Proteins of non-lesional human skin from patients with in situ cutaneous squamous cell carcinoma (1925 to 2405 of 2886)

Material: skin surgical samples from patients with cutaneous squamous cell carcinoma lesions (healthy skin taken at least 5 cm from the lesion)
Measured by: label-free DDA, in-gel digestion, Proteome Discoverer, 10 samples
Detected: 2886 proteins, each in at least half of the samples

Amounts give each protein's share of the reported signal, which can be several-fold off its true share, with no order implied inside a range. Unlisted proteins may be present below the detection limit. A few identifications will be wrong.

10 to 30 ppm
ABCF1, ATP-binding cassette sub-family F member 1 [Q8NE71]
ACTR1B, Beta-centractin [P42025]
ADAR, Double-stranded RNA-specific adenosine deaminase [P55265]
AGK, Acylglycerol kinase, mitochondrial [E9PC15]
AIDA, Axin interactor, dorsalization-associated protein [Q96BJ3]
ATP6V0A1, V-type proton ATPase 116 kDa subunit a 1 [Q93050]
BCLAF1, Bcl-2-associated transcription factor 1 [E9PK91]
CDIPT, CDP-diacylglycerol--inositol 3-phosphatidyltransferase [B3KY94]
CHID1, Chitinase domain-containing protein 1 [Q9BWS9]
CIAPIN1, Anamorsin [H3BV90]
CLDN1, Claudin-1 [O95832]
CLINT1, Clathrin interactor 1 [Q14677]
CLUH, Clustered mitochondria protein homolog [A0A494C0R8]
COMP, Cartilage oligomeric matrix protein [P49747]
CORO7, Coronin-7 [P57737]
CRABP1, Cellular retinoic acid-binding protein 1 [P29762]
CTPS1, CTP synthase [A0A3B3IRQ8]
CYB5B, Cytochrome b5 type B [H3BUX2]
CYB5R2, NADH-cytochrome b5 reductase 2 [Q6BCY4]
CYBB, NADPH oxidase 2 [P04839]
DDX42, ATP-dependent RNA helicase DDX42 [Q86XP3]
DGAT2, Diacylglycerol O-acyltransferase 2 [S4R3S3]
DHRS4, Dehydrogenase/reductase SDR family member 4 [Q9BTZ2]
DPYD, Dihydropyrimidine dehydrogenase [NADP(+)] [Q12882]
EEF1E1-BLOC1S5, EEF1E1-BLOC1S5 readthrough (NMD candidate) [C9J1V9]
EIF5B, Eukaryotic translation initiation factor 5B [O60841]
EPB41, Protein 4.1 [A0A2R8YCW8]
EXOSC6, Exosome complex component MTR3 [Q5RKV6]
FAM120A, Constitutive coactivator of PPAR-gamma-like protein 1 [Q9NZB2]
FERMT1, Fermitin family homolog 1 [Q9BQL6]
GABARAPL2, Gamma-aminobutyric acid receptor-associated protein-like 2 [P60520]
GAR1, H/ACA ribonucleoprotein complex subunit 1 [Q9NY12]
GBF1, Golgi-specific brefeldin A-resistance guanine nucleotide exchange factor 1 [Q92538]
GOLGA4, Golgin subfamily A member 4 [H0Y6I0]
GOLGB1, Golgin subfamily B member 1 [Q14789]
GORASP2, Golgi reassembly-stacking protein 2 [Q9H8Y8]
H1-10, Histone H1.10 [Q92522]
H1-2, Histone H1.2 [P16403]
H1-3, Histone H1.3 [P16402]
HACD2, Very-long-chain (3R)-3-hydroxyacyl-CoA dehydratase 2 [Q6Y1H2]
HNRNPA0, Heterogeneous nuclear ribonucleoprotein A0 [Q13151]
HPCAL1, Hippocalcin-like protein 1 [E9PC71]
HSD17B11, Estradiol 17-beta-dehydrogenase 11 [Q8NBQ5]
HSPBP1, Hsp70-binding protein 1 [Q9NZL4]
IDI1, Isopentenyl-diphosphate Delta-isomerase 1 [Q13907]
ITGA5, Integrin alpha-5 [P08648]
KANK2, KN motif and ankyrin repeat domain-containing protein 2 [Q63ZY3]
KLC1, Kinesin light chain [G3V3H3]
KRT6C, Keratin, type II cytoskeletal 6C [P48668]
MCM2, DNA replication licensing factor MCM2 [P49736]
MCM7, DNA replication licensing factor MCM7 [P33993]
MECP2, Methyl-CpG-binding protein 2 [P51608]
MNDA, Myeloid cell nuclear differentiation antigen [P41218]
MRC2, C-type mannose receptor 2 [Q9UBG0]
MTA2, Metastasis-associated protein MTA2 [O94776]
MUC1, Mucin-1 [P15941]
MYBBP1A, Myb-binding protein 1A [Q9BQG0]
NAGLU, Alpha-N-acetylglucosaminidase [P54802]
NCF2, Neutrophil cytosol factor 2 [P19878]
NELFB, Negative elongation factor B [A0A5H1ZRP4]
NOP2, 28S rRNA (cytosine(4447)-C(5))-methyltransferase [P46087]
NRAS, GTPase NRas [P01111]
NUP205, Nuclear pore complex protein Nup205 [Q92621]
OAS3, 2'-5'-oligoadenylate synthase 3 [A0A7P0TAU8]
OSBPL8, Oxysterol-binding protein-related protein 8 [Q9BZF1]
PCCB, Propionyl-CoA carboxylase beta chain, mitochondrial [C9JQS9]
PDK3, [Pyruvate dehydrogenase (acetyl-transferring)] kinase isozyme 3, mitochondrial [Q15120]
PELP1, Proline-, glutamic acid- and leucine-rich protein 1 [Q8IZL8]
PFDN2, Prefoldin subunit 2 [Q9UHV9]
PHYHD1, Phytanoyl-CoA dioxygenase domain-containing protein 1 [Q5SRE7]
PLCG2, 1-phosphatidylinositol 4,5-bisphosphate phosphodiesterase gamma-2 [P16885]
POGLUT3, Protein O-glucosyltransferase 3 [Q7Z4H8]
POLR2B, DNA-directed RNA polymerase subunit beta [C9J2Y9]
PPP1CC, Serine/threonine-protein phosphatase PP1-gamma catalytic subunit [P36873]
PRCP, Lysosomal Pro-X carboxypeptidase [E9PNF7]
PRKAA1, 5'-AMP-activated protein kinase catalytic subunit alpha-1 [Q13131]
PRPS1, Ribose-phosphate pyrophosphokinase 1 [B1ALA9]
PSAPL1, Proactivator polypeptide-like 1 [Q6NUJ1]
PTGES, Prostaglandin E synthase [O14684]
PTMA, Prothymosin alpha [B8ZZQ6]
PTPN11, Tyrosine-protein phosphatase non-receptor type 11 [Q06124]
QSOX1, Sulfhydryl oxidase 1 [O00391]
RBP1, Retinol-binding protein 1 [A0A0A0MTB9]
RCC1, Regulator of chromosome condensation [P18754]
RMDN3, Regulator of microtubule dynamics protein 3 [Q96TC7]
RNF20, E3 ubiquitin-protein ligase BRE1A [Q5VTR2]
ROCK2, Rho-associated protein kinase 2 [O75116]
RPL36A, 60S ribosomal protein L36a [J3KQN4]
SEPTIN5, Septin [G3XAH0]
SGPL1, Sphingosine-1-phosphate lyase 1 [O95470]
SKIC8, Superkiller complex protein 8 [Q9GZS3]
SLC7A5, Large neutral amino acids transporter small subunit 1 [Q01650]
SNRPF, Small nuclear ribonucleoprotein F [P62306]
SNTB2, Beta-2-syntrophin [Q13425]
SPRR1B, Cornifin-B [P22528]
SPRYD4, SPRY domain-containing protein 4 [Q8WW59]
STING1, Stimulator of interferon genes protein [Q86WV6]
STXBP2, Syntaxin-binding protein 2 [Q15833]
TBXAS1, HCG14925, isoform CRA_a [Q53F23]
TGM2, Protein-glutamine gamma-glutamyltransferase 2 [P21980]
TMEM164, Transmembrane protein 164 [Q9H617]
TNFAIP2, Tumor necrosis factor alpha-induced protein 2 [Q03169]
TOMM40, Mitochondrial import receptor subunit TOM40 homolog [O96008]
TPPP3, Tubulin polymerization-promoting protein family member 3 [Q9BW30]
U2SURP, U2 snRNP-associated SURP motif-containing protein [O15042]
VAC14, Protein VAC14 homolog [Q08AM6]
VKORC1L1, Vitamin K epoxide reductase complex subunit 1-like protein 1 [Q8N0U8]
WDR77, Methylosome protein WDR77 [Q9BQA1]
XPO7, Exportin-7 [E7ESC6]
ZZEF1, Zinc finger ZZ-type and EF-hand domain-containing protein 1 [O43149]

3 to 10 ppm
A0A0B4J2A0, FGGY_N domain-containing protein
A0A0G2JRQ6, Ig-like domain-containing protein
A0A3B3ISV5, Leucine-rich repeat-containing protein 57
ABHD10, Palmitoyl-protein thioesterase ABHD10, mitochondrial [Q9NUJ1]
ACIN1, Apoptotic chromatin condensation inducer in the nucleus [S4R3H4]
ACSF2, Medium-chain acyl-CoA ligase ACSF2, mitochondrial [E9PF16]
AGPS, Alkyldihydroxyacetonephosphate synthase, peroxisomal [O00116]
AIMP2, Aminoacyl tRNA synthase complex-interacting multifunctional protein 2 [Q13155]
ALCAM, CD166 antigen [Q13740]
ALDH18A1, Delta-1-pyrroline-5-carboxylate synthase [P54886]
ALG5, Dolichyl-phosphate beta-glucosyltransferase [A0A7P0T9X2]
AMDHD2, N-acetylglucosamine-6-phosphate deacetylase [A0A3B3IU33]
ANK2, Ankyrin-2 [A0A5F9ZI73]
ANXA8, Annexin A8 [P13928]
AP1M1, AP-1 complex subunit mu-1 [Q9BXS5]
AP3S1, AP-3 complex subunit sigma-1 [Q92572]
APOOL, MICOS complex subunit MIC27 [Q6UXV4]
APPL2, DCC-interacting protein 13-beta [F8VXB0]
ARAP1, Arf-GAP with Rho-GAP domain, ANK repeat and PH domain-containing protein 1 [F8WBT0]
ARFIP1, Arfaptin-1 [P53367]
ARHGEF1, Rho guanine nucleotide exchange factor 1 [Q92888]
ARHGEF12, Rho guanine nucleotide exchange factor 12 [E9PMR6]
ARHGEF2, Guanine nucleotide exchange factor H1 [V9GYM8]
ARL8A, ADP-ribosylation factor-like protein 8A [Q96BM9]
ATP13A1, Endoplasmic reticulum transmembrane helix translocase [Q9HD20]
ATP2A3, Sarcoplasmic/endoplasmic reticulum calcium ATPase 3 [Q93084]
ATP2B1, Plasma membrane calcium-transporting ATPase 1 [P20020]
ATP6AP1, V-type proton ATPase subunit S1 [Q15904]
ATRN, Attractin [O75882]
ATXN10, Ataxin-10 [Q9UBB4]
B3GALT6, Beta-1,3-galactosyltransferase 6 [Q96L58]
B4DLN1, cDNA FLJ60124, highly similar to Mitochondrial dicarboxylate carrier
BAIAP2, Brain-specific angiogenesis inhibitor 1-associated protein 2 [I3L4C2]
BIN1, Myc box-dependent-interacting protein 1 [O00499]
BRIX1, Ribosome biogenesis protein BRX1 homolog [Q8TDN6]
BTD, Biotinidase [P43251]
BYSL, Bystin [Q13895]
C6, Complement component C6 [P13671]
C8orf82, UPF0598 protein C8orf82 [H0YF29]
CARD18, Caspase recruitment domain-containing protein 18 [G5EA35]
CBX1, Chromobox protein homolog 1 [J3KS05]
CCDC22, Coiled-coil domain-containing protein 22 [O60826]
CCDC93, Coiled-coil domain-containing protein 93 [F8W9X7]
CCNY, Cyclin-Y [Q8ND76]
CCS, Copper chaperone for superoxide dismutase [J3KNF4]
CD55, Complement decay-accelerating factor [H7BY55]
CDC5L, Cell division cycle 5-like protein [Q99459]
CDK2, Cyclin-dependent kinase 2 [P24941]
CDSN, Corneodesmosin [Q15517]
CES2, Cocaine esterase [O00748]
CLASP1, CLIP-associating protein 1 [Q7Z460]
CLCA2, Calcium-activated chloride channel regulator 2 [Q9UQC9]
CLIC2, Chloride intracellular channel protein 2 [O15247]
CLPTM1, Putative lipid scramblase CLPTM1 [O96005]
COX6B1, Cytochrome c oxidase subunit 6B1 [P14854]
CPN2, Carboxypeptidase N subunit 2 [P22792]
CPQ, Carboxypeptidase Q [Q9Y646]
CPSF3, Cleavage and polyadenylation specificity factor subunit 3 [Q9UKF6]
CPSF7, Cleavage and polyadenylation specificity factor subunit 7 [Q8N684]
CRK, Adapter molecule crk [P46108]
CRKL, Crk-like protein [P46109]
CROT, Peroxisomal carnitine O-octanoyltransferase [C9J3D7]
CRTAP, Cartilage-associated protein [O75718]
CRYBG1, Beta/gamma crystallin domain-containing protein 1 [Q9Y4K1]
CSNK2A2, Casein kinase II subunit alpha' [H3BNI9]
CSNK2B, Casein kinase II subunit beta [P67870]
CSRP2, Cysteine and glycine-rich protein 2 [F8VQR7]
CUL1, Cullin-1 [A0A590UJ50]
CUL4B, Cullin-4B [A0A7P0T9L3]
CUL5, Cullin-5 [Q93034]
DAP3, Small ribosomal subunit protein mS29 [P51398]
DARS2, Aspartate--tRNA ligase, mitochondrial [A0A3B3IT01]
DCTN4, Dynactin subunit 4 [Q9UJW0]
DDX23, Probable ATP-dependent RNA helicase DDX23 [Q9BUQ8]
DDX58, RNA helicase [B3KWW1]
DDX60, Probable ATP-dependent RNA helicase DDX60 [A0A7P0TAZ7]
DGKA, Diacylglycerol kinase [G3V4E1]
DGLUCY, D-glutamate cyclase, mitochondrial [Q7Z3D6]
DHRS7B, Dehydrogenase/reductase SDR family member 7B [A0A0C4DGQ8]
DHX30, RNA helicase [H7BXY3]
DNAJA1, DnaJ homolog subfamily A member 1 [P31689]
DNAJA2, DnaJ homolog subfamily A member 2 [O60884]
DNAJA3, DnaJ homolog subfamily A member 3, mitochondrial [Q96EY1]
DNAJB6, DnaJ homolog subfamily B member 6 [A0A0J9YX62]
DNAJC5, DnaJ homolog subfamily C member 5 [Q9H3Z4]
DNAJC7, DnaJ homolog subfamily C member 7 [A0A6I8PU73]
DNAJC9, DnaJ homolog subfamily C member 9 [Q8WXX5]
DNM1, Dynamin-1 [Q05193]
DOK2, Docking protein 2 [G3V114]
DPP7, Dipeptidyl peptidase 2 [Q9UHL4]
DRG2, Developmentally-regulated GTP-binding protein 2 [A8MZF9]
DUSP23, Dual specificity protein phosphatase 23 [Q9BVJ7]
ECHDC2, Enoyl-CoA hydratase domain-containing protein 2, mitochondrial [Q86YB7]
EFEMP2, EGF-containing fibulin-like extracellular matrix protein 2 [O95967]
EIF1AX, Eukaryotic translation initiation factor 1A, X-chromosomal [P47813]
EIF2AK2, Interferon-induced, double-stranded RNA-activated protein kinase [A0A7P0TBA9]
EIF3J, Eukaryotic translation initiation factor 3 subunit J [O75822]
EIF4B, Eukaryotic translation initiation factor 4B [E7EX17]
EIF5, Eukaryotic translation initiation factor 5 [P55010]
EMC1, ER membrane protein complex subunit 1 [Q8N766]
EMC2, ER membrane protein complex subunit 2 [H0YAS9]
EMC3, ER membrane protein complex subunit 3 [Q9P0I2]
EMD, Emerin [P50402]
ENAH, Protein enabled homolog [A0A0U1RRM6]
ENOPH1, Enolase-phosphatase E1 [Q9UHY7]
EPX, Eosinophil peroxidase [P11678]
ERLEC1, Endoplasmic reticulum lectin 1 [Q96DZ1]
ERLIN1, Erlin-1 [O75477]
EXOC3, Exocyst complex component 3 [O60645]
EXOC4, Exocyst complex component 4 [Q96A65]
EXOC6B, Exocyst complex component 6B [Q9Y2D4]
F12, Coagulation factor XII [P00748]
FABP3, Fatty acid-binding protein, heart [P05413]
FAF1, FAS-associated factor 1 [Q9UNN5]
FAM114A1, Protein NOXP20 [Q8IWE2]
FAM3C, Protein FAM3C [Q92520]
FAM98A, Protein FAM98A [Q8NCA5]
FBP2, Fructose-1,6-bisphosphatase isozyme 2 [O00757]
FCGRT, IgG receptor FcRn large subunit p51 [P55899]
FECH, Ferrochelatase, mitochondrial [K7ELX4]
FKBP9, Peptidyl-prolyl cis-trans isomerase FKBP9 [O95302]
GALK2, N-acetylgalactosamine kinase [B7ZAX5]
GDPD3, Lysophospholipase D GDPD3 [Q7L5L3]
GFM1, Elongation factor G, mitochondrial [C9IZ01]
GGPS1, Geranylgeranyl pyrophosphate synthase [O95749]
GHITM, Growth hormone-inducible transmembrane protein [Q9H3K2]
GK5, Glycerol kinase 5 [Q6ZS86]
GNL1, Guanine nucleotide-binding protein-like 1 [A0A140T8Y2]
GOLGA3, Golgin subfamily A member 3 [Q08378]
GPC1, Glypican-1 [P35052]
GPR89B, Golgi pH regulator B [P0CG08]
GSPT1, Eukaryotic peptide chain release factor GTP-binding subunit ERF3A [P15170]
GTPBP4, GTP-binding protein 4 [Q9BZE4]
HBG2, Hemoglobin subunit gamma-2 [P69892]
HCLS1, Hematopoietic lineage cell-specific protein [E7EVW7]
HDAC2, Histone deacetylase 2 [Q92769]
HIP1R, Huntingtin-interacting protein 1-related protein [O75146]
HLA-DQB1, HLA class II histocompatibility antigen, DQ beta 1 chain [P01920]
HPGDS, Hematopoietic prostaglandin D synthase [O60760]
HPR, Haptoglobin-related protein [P00739]
HSD3B1, 3 beta-hydroxysteroid dehydrogenase/Delta 5-->4-isomerase type 1 [P14060]
HSPA12A, Heat shock 70 kDa protein 12A [A0A6I8PIT5]
HTATIP2, Protein HTATIP2 [Q9BUP3]
HTT, Huntingtin [A0A7P0TAC5]
IAH1, Isoamyl acetate-hydrolyzing esterase 1 homolog [Q2TAA2]
ICAM3, Intercellular adhesion molecule 3 [P32942]
IGBP1, Immunoglobulin-binding protein 1 [P78318]
IGF2R, Cation-independent mannose-6-phosphate receptor [P11717]
IGFALS, Insulin-like growth factor-binding protein complex acid labile subunit [P35858]
IGHV3-13, Immunoglobulin heavy variable 3-13 [P01766]
IGHV3-15, Immunoglobulin heavy variable 3-15 [A0A0B4J1V0]
IGHV3-49, Immunoglobulin heavy variable 3-49 [A0A0A0MS15]
IGKV3-15, Immunoglobulin kappa variable 3-15 [P01624]
IGKV3-7, Probable non-functional immunoglobulin kappa variable 3-7 [A0A075B6H7]
IKBIP, Inhibitor of nuclear factor kappa-B kinase-interacting protein [Q70UQ0]
IL1RN, Interleukin-1 receptor antagonist protein [P18510]
IPO9, Importin-9 [Q96P70]
IRF6, Interferon regulatory factor 6 [O14896]
ISG15, Ubiquitin-like protein ISG15 [A0A096LNZ9]
ITGA1, Integrin alpha-1 [P56199]
ITGB3, Integrin beta-3 [P05106]
ITIH5, Inter-alpha (Globulin) inhibitor H5, isoform CRA_e [G5E9D8]
KDSR, 3-ketodihydrosphingosine reductase [K7ERC8]
KIF13B, Kinesin-like protein KIF13B [Q9NQT8]
KLK6, Kallikrein-6 [Q92876]
KPNA4, Importin subunit alpha-3 [O00629]
KRT31, Keratin, type I cuticular Ha1 [Q15323]
KYNU, Kynureninase [Q16719]
LACTB2, Endoribonuclease LACTB2 [Q53H82]
LAD1, Ladinin-1 [O00515]
LARP1B, La-related protein 1B [A0A3B3ISF0]
LBR, Delta(14)-sterol reductase LBR [Q14739]
LIPA, Lysosomal acid lipase/cholesteryl ester hydrolase [A0A0A0MT32]
LMF2, Lipase maturation factor 2 [Q9BU23]
LPCAT2, Lysophosphatidylcholine acyltransferase 2 [Q7L5N7]
LRRC40, Leucine-rich repeat-containing protein 40 [Q9H9A6]
LSM6, U6 snRNA-associated Sm-like protein LSm6 [P62312]
LSM8, U6 snRNA-associated Sm-like protein LSm8 [F2Z2Y6]
LZIC, Protein LZIC [Q8WZA0]
LZTFL1, Leucine zipper transcription factor-like protein 1 [H7C488]
MACROH2A2, Core histone macro-H2A.2 [Q9P0M6]
MAGEA4, Melanoma-associated antigen 4 [P43358]
MAP2K2, Dual specificity mitogen-activated protein kinase kinase 2 [P36507]
MAPK14, Mitogen-activated protein kinase 14 [B4E0K5]
MATN2, Matrilin-2 [O00339]
MCM5, DNA helicase [B1AHB1]
METAP2, Methionine aminopeptidase 2 [P50579]
MMP2, 72 kDa type IV collagenase [P08253]
MMUT, Methylmalonyl-CoA mutase, mitochondrial [P22033]
MON2, Protein MON2 homolog [A0A286YFF8]
MOV10, RNA helicase [Q5JR04]
MPI, Mannose-6-phosphate isomerase [F5GX71]
MPP1, 55 kDa erythrocyte membrane protein [Q00013]
MRE11, Double-strand break repair protein MRE11 [F5GXT0]
MRPL1, Large ribosomal subunit protein uL1m [Q9BYD6]
MRPL37, 39S ribosomal protein L37, mitochondrial [S4R369]
MRPL4, 39S ribosomal protein L4, mitochondrial [K7ELF1]
MRPS22, Small ribosomal subunit protein mS22 [P82650]
MRPS31, Small ribosomal subunit protein mS31 [Q92665]
MRPS34, 28S ribosomal protein S34, mitochondrial [C9JJ19]
MTDH, Protein LYRIC [Q86UE4]
MTREX, Exosome RNA helicase MTR4 [P42285]
MX1, Interferon-induced GTP-binding protein Mx1 [A0A7P0T9I6]
NADK2, NAD kinase 2, mitochondrial [Q4G0N4]
NADSYN1, Glutamine-dependent NAD(+) synthetase [E9PNF5]
NCALD, Neurocalcin-delta [P61601]
NDUFA10, NADH dehydrogenase [ubiquinone] 1 alpha subcomplex subunit 10, mitochondrial [A0A7I2YQU0]
NDUFB5, NADH dehydrogenase [ubiquinone] 1 beta subcomplex subunit 5, mitochondrial [O43674]
NDUFB7, NADH dehydrogenase [ubiquinone] 1 beta subcomplex subunit 7 [P17568]
NDUFB9, NADH dehydrogenase [ubiquinone] 1 beta subcomplex subunit 9 [Q9Y6M9]
NDUFS8, NADH dehydrogenase [ubiquinone] iron-sulfur protein 8, mitochondrial [O00217]
NECTIN4, Nectin-4 [Q96NY8]
NFKB1, Nuclear factor NF-kappa-B p105 subunit [A0A494C1E9]
NHLRC2, NHL repeat-containing protein 2 [Q8NBF2]
NHP2, H/ACA ribonucleoprotein complex subunit 2 [Q9NX24]
NIPSNAP2, Protein NipSnap homolog 2 [O75323]
NIT1, Deaminated glutathione amidase [Q86X76]
NLN, Neurolysin, mitochondrial [Q9BYT8]
NLRX1, NLR family member X1 [Q86UT6]
NMT1, Glycylpeptide N-tetradecanoyltransferase [A0A7I2V539]
NPTN, Neuroplastin [Q9Y639]
NQO1, NAD(P)H dehydrogenase [quinone] 1 [B4DLR8]
NRP1, Neuropilin [E9PEP6]
NUDCD2, NudC domain-containing protein 2 [Q8WVJ2]
NUP133, Nuclear pore complex protein Nup133 [Q8WUM0]
NUP160, Nuclear pore complex protein Nup160 [Q12769]
NUP210, Nuclear pore membrane glycoprotein 210 [Q8TEM1]
NUP43, Nucleoporin Nup43 [Q8NFH3]
NUP98, Nuclear pore complex protein Nup98-Nup96 [P52948]
OPLAH, 5-oxoprolinase [O14841]
P3H1, Prolyl 3-hydroxylase 1 [Q32P28]
P4HA1, Prolyl 4-hydroxylase subunit alpha-1 [P13674]
PAIP1, Polyadenylate-binding protein-interacting protein 1 [D6REB4]
PANK4, 4'-phosphopantetheine phosphatase [E9PHT6]
PCNT, Pericentrin [O95613]
PDCD11, Protein RRP5 homolog [Q14690]
PDGFRB, Platelet-derived growth factor receptor beta [P09619]
PDIA5, Protein disulfide-isomerase A5 [Q14554]
PDLIM4, PDZ and LIM domain protein 4 [P50479]
PDP1, [Pyruvate dehydrogenase [acetyl-transferring]]-phosphatase 1, mitochondrial [Q9P0J1]
PEF1, Peflin [Q9UBV8]
PEX11B, Peroxisomal membrane protein 11B [O96011]
PIGU, GPI-anchor transamidase component PIGU [Q9H490]
PIN1, Peptidyl-prolyl cis-trans isomerase NIMA-interacting 1 [Q13526]
PITRM1, Pitrilysin metalloproteinase 1 [A0A7I2V5H2]
PLA2G4A, Cytosolic phospholipase A2 [P47712]
PLCB3, 1-phosphatidylinositol 4,5-bisphosphate phosphodiesterase beta-3 [Q01970]
PLPBP, Pyridoxal phosphate homeostasis protein [O94903]
PLXDC2, Plexin domain-containing protein 2 [Q6UX71]
PMPCA, Mitochondrial-processing peptidase subunit alpha [Q10713]
PPFIBP1, Liprin-beta-1 [Q86W92]
PPIC, Peptidyl-prolyl cis-trans isomerase C [P45877]
PPP4C, Serine/threonine-protein phosphatase 4 catalytic subunit [P60510]
PPP6C, Serine/threonine-protein phosphatase 6 catalytic subunit [O00743]
PRKCD, Protein kinase C delta type [Q05655]
PRKG1, cGMP-dependent protein kinase 1 [Q13976]
PRNP, Major prion protein [A2A2V1]
PRPF40A, Pre-mRNA-processing factor 40 homolog A [O75400]
PRPH, Peripherin [P41219]
PRPS2, Ribose-phosphate pyrophosphokinase 2 [P11908]
PRPSAP1, Phosphoribosyl pyrophosphate synthase-associated protein 1 [Q14558]
PRPSAP2, Phosphoribosyl pyrophosphate synthase-associated protein 2 [E7EPA1]
PRTN3, Myeloblastin [U3KPS2]
PSMG1, Proteasome assembly chaperone 1 [O95456]
PTGDS, Prostaglandin-H2 D-isomerase [P41222]
PTPN1, Tyrosine-protein phosphatase non-receptor type [B4DSN5]
PTPN23, Tyrosine-protein phosphatase non-receptor type 23 [Q9H3S7]
PTPRA, Receptor-type tyrosine-protein phosphatase alpha [P18433]
PTPRF, Protein-tyrosine-phosphatase [H0Y6Z7]
PTRH2, Aminoacyl-tRNA hydrolase [J3KQ48]
PURB, Transcriptional regulator protein Pur-beta [Q96QR8]
QNG1, Queuosine 5'-phosphate N-glycosylase/hydrolase [Q5T6V5]
RAB34, Ras-related GTP-binding protein RAB39 [Q96PJ7]
RAB3GAP2, Rab3 GTPase-activating protein non-catalytic subunit [Q9H2M9]
RABGGTA, Geranylgeranyl transferase type-2 subunit alpha [Q92696]
RAD21, Double-strand-break repair protein rad21 homolog [O60216]
RANBP3, Ran-binding protein 3 [Q9H6Z4]
RBBP7, Histone-binding protein RBBP7 [E9PC52]
RBM12, RNA-binding protein 12 [Q9NTZ6]
RBM4, RNA-binding protein 4 [Q9BWF3]
RDH12, Retinol dehydrogenase 12 [Q96NR8]
RFC4, Replication factor C subunit 4 [P35249]
RHOC, Rho-related GTP-binding protein RhoC [Q5JR08]
RHOT1, Mitochondrial Rho GTPase [H7BXZ6]
RMDN1, Regulator of microtubule dynamics protein 1 [Q96DB5]
RNASE3, Eosinophil cationic protein [P12724]
RPE, Ribulose-phosphate 3-epimerase [Q96AT9]
RPL37A, Large ribosomal subunit protein eL43 [P61513]
RPL38, Large ribosomal subunit protein eL38 [P63173]
RPL7L1, 60S ribosomal protein L7-like 1 [R4GMU7]
RPS15, 40S ribosomal protein S15 [K7EQJ5]
RRAGB, Ras-related GTP-binding protein B [Q5VZM2]
RTCA, RNA 3'-terminal phosphate cyclase [O00442]
SAFB, Scaffold attachment factor B1 [Q15424]
SCAMP2, Secretory carrier-associated membrane protein 2 [O15127]
SCRN1, Secernin-1 [C9K052]
SEC14L2, SEC14-like 2 (S. cerevisiae), isoform CRA_c [B3KRD8]
SEC23B, Protein transport protein Sec23B [Q15437]
SEC23IP, SEC23-interacting protein [Q9Y6Y8]
SERPINA7, Thyroxine-binding globulin [P05543]
SERPINB7, Serpin B7 [O75635]
SFRP1, Secreted frizzled-related protein 1 [Q8N474]
SH3GLB1, Endophilin-B1 [Q9Y371]
SIGLEC1, Sialoadhesin [Q9BZZ2]
SLC27A4, Long-chain fatty acid transport protein 4 [Q6P1M0]
SLC35A4, SLC35A4 upstream open reading frame protein [L0R6Q1]
SLC44A1, Choline transporter-like protein 1 [Q8WWI5]
SLIT3, Slit homolog 3 protein [O75094]
SLK, STE20-like serine/threonine-protein kinase [Q9H2G2]
SLMAP, Sarcolemmal membrane-associated protein [A0A590UJS6]
SMARCA4, SWI/SNF-related matrix-associated actin-dependent regulator of chromatin subfamily A member 4 [P51532]
SMARCD2, SWI/SNF-related matrix-associated actin-dependent regulator of chromatin subfamily D member 2 [Q92925]
SNAPIN, SNARE-associated protein Snapin [O95295]
SNRPB2, U2 small nuclear ribonucleoprotein B'' [P08579]
SNX27, Sorting nexin-27 [A0A5H1ZRP6]
SON, Protein SON [P18583]
SP100, Nuclear autoantigen Sp-100 [P23497]
SPCS1, Microsomal signal peptidase 12 kDa subunit [A0A5F9YFS9]
SPR, Sepiapterin reductase [P35270]
SRP72, Signal recognition particle subunit SRP72 [O76094]
SRSF9, Serine/arginine-rich-splicing factor 9 [S4R3G0]
SSH3, Protein phosphatase Slingshot homolog 3 [E9PIT5]
STAM2, Signal transducing adapter molecule 2 [O75886]
STAT2, Signal transducer and activator of transcription 2 [P52630]
STIM1, Stromal interaction molecule 1 [H0YDB2]
STX5, Syntaxin-5 [Q13190]
SULT1A1, Sulfotransferase 1A1 [P50225]
TAOK3, Serine/threonine-protein kinase TAO3 [Q9H2K8]
TBC1D15, TBC1 domain family member 15 [Q8TC07]
TBC1D4, TBC1 domain family member 4 [O60343]
TBC1D9B, TBC1 domain family member 9B [Q66K14]
TBL2, Transducin beta-like protein 2 [Q9Y4P3]
TFAP2B, Transcription factor AP-2-beta [Q92481]
TGFB1I1, Transforming growth factor beta-1-induced transcript 1 protein [O43294]
THRAP3, Thyroid hormone receptor-associated protein 3 [Q9Y2W1]
THUMPD1, THUMP domain-containing protein 1 [Q9NXG2]
TIPRL, TIP41-like protein [O75663]
TJP2, Tight junction protein 2 [Q9UDY2]
TM9SF2, Transmembrane 9 superfamily member 2 [Q99805]
TMBIM1, Protein lifeguard 3 [C9JWV9]
TMCO1, Calcium load-activated calcium channel [Q9UM00]
TMED7-TICAM2, Protein TMED7-TICAM2 [A0A0A6YYA0]
TMEM165, Putative divalent cation/proton antiporter TMEM165 [Q9HC07]
TMEM245, Transmembrane protein 245 [Q9H330]
TMEM50A, Transmembrane protein 50A [O95807]
TMX2, Thioredoxin-related transmembrane protein 2 [Q9Y320]
TNPO2, Transportin-2 [A0A075B780]
TP53I3, Quinone oxidoreductase PIG3 [Q53FA7]
TRNT1, CCA tRNA nucleotidyltransferase 1, mitochondrial [Q96Q11]
TSNAX-DISC1, Disrupted in schizophrenia 1 isoform 47 [C4P0D4]
TUBAL3, Tubulin alpha chain-like 3 [A6NHL2]
TUBG1, Tubulin gamma-1 chain [P23258]
UAP1L1, UDP-N-acetylhexosamine pyrophosphorylase-like protein 1 [Q3KQV9]
UBA7, Ubiquitin-like modifier-activating enzyme 7 [P41226]
UBE2L6, Ubiquitin/ISG15-conjugating enzyme E2 L6 [O14933]
UBXN1, UBX domain-containing protein 1 [Q04323]
UBXN4, UBX domain-containing protein 4 [Q92575]
UFSP2, Ufm1-specific protease 2 [D6RGX2]
UGP2, UTP--glucose-1-phosphate uridylyltransferase [E7EUC7]
VASN, Vasorin [Q6EMK4]
VPS13C, Intermembrane lipid transfer protein VPS13C [Q709C8]
VPS16, Vacuolar protein sorting-associated protein 16 homolog [Q9H269]
VPS18, Vacuolar protein sorting-associated protein 18 homolog [Q9P253]
VPS45, Vacuolar protein sorting-associated protein 45 [A0A2R8YE10]
VPS50, Syndetin [Q96JG6]
VRK1, Serine/threonine-protein kinase VRK1 [A0A7P0TA16]
VSNL1, Visinin-like protein 1 [P62760]
WASHC5, WASH complex subunit 5 [Q12768]
WNK1, Non-specific serine/threonine protein kinase [F5GWT4]
ZNF207, BUB3-interacting and GLEBS motif-containing protein ZNF207 [X6R4W8]
ZW10, Centromere/kinetochore protein zw10 homolog [O43264]